Mouse cortex metabolites after sleep deprivation and recovery sleep versus undisturbed sleep

Mice were kept awake by gentle handling for the first four hours of the light (rest) phase, then allowed two hours of recovery sleep before the cortex was collected at mid rest phase. Controls were left undisturbed and collected at the same time of day. Sleep lost this way is partly made up afterwards as deeper, more intense 'rebound' sleep. Polar metabolites were extracted in cold methanol and measured by HILIC LC-MS in negative ion mode.

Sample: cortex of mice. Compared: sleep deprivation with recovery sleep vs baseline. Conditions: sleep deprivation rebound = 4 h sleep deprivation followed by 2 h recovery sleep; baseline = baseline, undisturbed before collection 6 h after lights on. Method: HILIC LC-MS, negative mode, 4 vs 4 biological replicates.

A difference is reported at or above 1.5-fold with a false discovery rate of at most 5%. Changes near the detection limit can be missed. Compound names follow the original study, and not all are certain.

Of 62 compounds compared, 2 were higher and 4 lower in “sleep deprivation rebound” than in “baseline”.

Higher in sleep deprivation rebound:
* ATP [5.6-fold]
* 3-Phosphoglyceric acid [2.1-fold]

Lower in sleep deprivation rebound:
* Glycylleucine [2.9-fold]
* Docosahexaenoic acid [1.8-fold]
* GMP [1.8-fold]
* CMP [1.7-fold]

ATP and the glycolytic intermediate 3-phosphoglyceric acid are higher after recovery sleep, while the monophosphates GMP and CMP are lower, a pattern that points to a higher phosphorylated energy charge. Nucleotide phosphorylation states shift quickly after death, so dissection speed affects these values.